== Polar metabolites of whole Aphaenogaster picea forest ant workers at 25 °C (negative-mode LC-MS) ==

Field-collected workers of the northern forest ant Aphaenogaster picea were kept at 25 °C as the control for a cold-stress experiment. Pools of about forty whole workers were flash-frozen, and their polar metabolites were profiled by reversed-phase LC-MS with negative-mode electrospray on an Orbitrap instrument.

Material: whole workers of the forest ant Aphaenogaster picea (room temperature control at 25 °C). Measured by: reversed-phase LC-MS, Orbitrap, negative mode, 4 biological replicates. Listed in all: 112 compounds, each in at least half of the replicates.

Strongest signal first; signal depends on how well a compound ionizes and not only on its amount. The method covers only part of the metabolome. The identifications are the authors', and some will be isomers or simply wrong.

- Taurine
- Glucose or Fructose
- Uric acid
- Glycerol 2-phosphate or Glycerol 3-phosphate
- Glutamic acid
- Succinic acid
- Disaccharide
- Gluconic acid or Gulonolactone
- Malic acid
- Citric acid
- Glutamine
- N-Acetylglycine
- Hexose
- Lactic acid
- Histidine
- 2-Hydroxyglutaric acid
- N-Acetylglutamic acid
- Arginine
- Nicotinic acid
- Picolinic acid
- Kynurenic acid
- Serine
- Pantothenic acid
- Dihydroxyacetone phosphate
- Glutathione
- Glyceraldehyde
- Asparagine
- Aspartic acid
- Tryptophan
- Glucuronic acid or Glucuronolactone or Galacturonic acid
- 3-Methyladipic acid
- Uridine
- Tyrosine
- Guanosine
- Stachyose
- Allantoin
- Isocitric acid
- Threonine or Homoserine
- Phosphoethanolamine
- Fumaric acid
- 6-Hydroxyhexanoic acid
- Glucaric acid
- Ribose 5-phosphate or Ribulose 5-phosphate
- Uracil
- CMP
- Glyceric acid
- Pyruvic acid
- Cysteic acid
- Citrulline
- Glycolic acid
- Glucosamine 6-phosphate
- Pentose
- Methionine
- Xanthurenic acid
- 3-Sulfinoalanine
- Ascorbic acid
- Mannosamine
- Sulfoacetaldehyde
- Mannitol
- LPE 18:1
- N-Acetylmannosamine
- Citramalic acid
- 4-Guanidinobutanoic acid
- 3-Hydroxy-3-methylglutaric acid
- Proline
- 2,3-Dihydroxyisovaleric acid
- Valine
- N-Acetylaspartic acid
- 2-Phosphoglyceric acid
- LPC 18:1
- N-Acetylserine
- 6-Phosphogluconic acid
- Eicosapentaenoic acid  found in 3 of 4
- N-alpha-Acetyllysine
- Glutaric acid
- 3-Ureidopropionic acid
- Sarcosine or beta-Alanine
- NMN
- N-Acetylneuraminic acid
- N-Methylglutamic acid
- Erythrose 4-phosphate
- Carnitine
- Quinic acid
- Tartaric acid
- N-Acetylalanine
- Serotonin
- Leucine
- L-DOPA
- Pentitol
- Isoleucine
- N-Acetylhexosamine
- Shikimic acid
- Dopamine
- 5-Aminolevulinic acid
- LL-2,6-Diaminopimelic acid
- Arachidonic acid  found in 2 of 4
- Suberic acid
- Norepinephrine
- 4-Acetamidobutanoic acid
- 5-Hydroxytryptophan
- Cytidine 2',3'-cyclic phosphate
- Lysine
- Cysteine
- 3-Methoxytyrosine
- Ferulic acid
- Carnosine
- Cystathionine
- Methyl beta-D-galactoside
- Vanilloylglycine  found in 3 of 4
- LPE 16:0  found in 2 of 4
- Homocysteine  found in 2 of 4
- 2-Hydroxyhippuric acid  found in 2 of 4

Taurine, glucose or fructose and uric acid head the list, followed by glycerol phosphate and glutamate. The citric acid cycle intermediates succinate, malate and citrate all rank within the top ten. Plant compounds such as quinic, shikimic and ferulic acids appear lower down and probably come from the diet held in the gut.